Phosphatidate cytidylyltransferase (CDS1), Saccharomyces cerevisiae

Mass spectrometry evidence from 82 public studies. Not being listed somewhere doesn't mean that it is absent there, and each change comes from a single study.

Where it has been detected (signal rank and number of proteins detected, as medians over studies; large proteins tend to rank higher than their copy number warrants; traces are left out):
  meiotic cells	no. 420 of 2600 (1 study)
  cultured cells	no. 630 of 3300 (66 studies, middle half 310 to 1000)
  colonies	no. 1200 of 2500 (1 study)

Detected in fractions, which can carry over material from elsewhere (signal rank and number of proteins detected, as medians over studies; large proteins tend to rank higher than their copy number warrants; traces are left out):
  cultured cells, 6,000 g pellet	no. 52 of 4000 (1 study)
  cultured cells, 3,000 g pellet	no. 84 of 3900 (1 study)
  cultured cells, 78,000 g pellet	no. 77 of 2800 (1 study)
  cultured cells, 1,000 g pellet	no. 120 of 3900 (1 study)
  cultured cells, 12,000 g pellet	no. 130 of 3600 (1 study)
  cultured cells, cytosol	no. 140 of 2600 (1 study)
  cultured cells, ER membranes, Elo3 immunoisolation	no. 130 of 2100 (1 study)
  cultured cells, insoluble fraction	no. 210 of 3000 (2 studies, 190 to 240)
  cultured cells, ER membranes, Rtn1 immunoisolation	no. 160 of 1600 (1 study)
  cultured cells, 24,000 g pellet	no. 240 of 3400 (1 study)
  cultured cells, vacuolar membrane	no. 280 of 2600 (1 study)
  cultured cells, soluble fraction	no. 280 of 2200 (2 studies, 210 to 350)
  cultured cells, crude membranes	no. 370 of 3500 (1 study)
  cultured cells, mitochondria	no. 500 of 3000 (3 studies, 160 to 1100)
  cultured cells, vacuoles	no. 420 of 2000 (2 studies, 280 to 550)
  cultured cells, carbonate-washed membranes	no. 660 of 2900 (1 study)
  cultured cells, nucleus	no. 770 of 3300 (1 study)

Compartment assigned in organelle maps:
  endoplasmic reticulum	yeast cells

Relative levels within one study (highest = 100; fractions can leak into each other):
  fractions of cultured cells: ER membranes, Rtn1 immunoisolation 100, crude membranes 25, carbonate-washed membranes 16, whole 11
  fractions of cultured cells: 78,000 g pellet 100, 6,000 g pellet 25, 3,000 g pellet 25, 1,000 g pellet 20, down to 24,000 g pellet 5

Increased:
  nocodazole mitotic arrest (90 min) vs early S-phase (30 min) after release from G1 [W303 Saccharomyces cerevisiae cells synchronized in G1 with alpha factor and released]: 1.4x (n=3)

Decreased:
  tunicamycin (4 h) vs untreated [wild-type Saccharomyces cerevisiae cells grown in SCD medium]: 1.8x (n=4)
  tunicamycin (4 h) vs untreated, in rpn4 deletion cells [wild-type Saccharomyces cerevisiae cells grown in SCD medium]: 1.6x (n=4)
  nitrogen limitation (C/N 50) vs carbon limitation [Saccharomyces cerevisiae chemostat cultures at dilution rate 0.2 per hour]: 1.5x (n=2)
  Zeocin vs untreated, in wild-type cells [chromatin fraction of alpha-factor G1-arrested Saccharomyces cerevisiae cells]: 1.7x (n=3)
  42 °C for 60 min vs 25 °C, Hsf1-depleted Msn2/4-deleted cells [Saccharomyces cerevisiae cells]: 2.1x (n=3)
  37 °C for 60 min vs 25 °C, Hsf1-depleted Msn2/4-deleted cells [Saccharomyces cerevisiae cells]: 2.6x (n=3)
  10 h vs 0 h in sporulation medium [diploid SK1 budding yeast cells]: 1.5x (n=3)
  desiccated and rehydrated soluble fraction vs total lysate [clarified lysate of Saccharomyces cerevisiae BY4742 cells from log-phase culture]: 1.9x (n=3)
  8 mM DTT (2 h) vs untreated [whole-cell homogenate of Saccharomyces cerevisiae (strain SSY122) cells grown in SCD medium]: 1.6x (n=3)

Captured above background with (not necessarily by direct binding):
  ALFA-tagged Lcb1 pull-down vs untagged control pull-down [anti-ALFA pull-downs from Saccharomyces cerevisiae cells]: 6.1x (n=3)

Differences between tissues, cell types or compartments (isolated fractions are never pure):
  pellet vs supernatant fraction, unstressed [high-speed sedimentation fractions of cross-linked lysate of Saccharomyces cerevisiae cells expressing Myc-tagged Tpk3]: 2.5x lower (n=3)
  Elo3-isolated ER membranes vs whole cell lysate [Saccharomyces cerevisiae cells expressing Elo3 bait grown in SCD complete medium]: 37x higher (n=3)
  Rtn1-isolated ER membranes vs whole cell lysate [Saccharomyces cerevisiae cells expressing Rtn1 bait grown in SCD complete medium]: 39x higher (n=3)

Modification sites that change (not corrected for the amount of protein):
  S248 phosphorylation (P38221): nocodazole mitotic arrest (90 min) vs early S-phase (30 min) after release from G1 [W303 Saccharomyces cerevisiae cells synchronized in G1 with alpha factor and released]: 1.5x higher (n=3)
  S40 phosphorylation (P38221): rapamycin for 1 h vs untreated, in npr1 deletion cells [Saccharomyces cerevisiae cells grown in synthetic dextrose complete medium]: 1.7x higher (n=3)
  S40 phosphorylation (P38221): 8 days of starvation vs exponential growth, both untreated [Saccharomyces cerevisiae cells grown in SD medium]: quantified only in day 8 untreated (n=3)
  T44 phosphorylation (P38221): 8 days of starvation vs exponential growth, both untreated [Saccharomyces cerevisiae cells grown in SD medium]: quantified only in day 8 untreated (n=3)
  T44 phosphorylation (P38221): starvation vs exponential growth [Saccharomyces cerevisiae BY4741 cells]: 19x higher (n=2)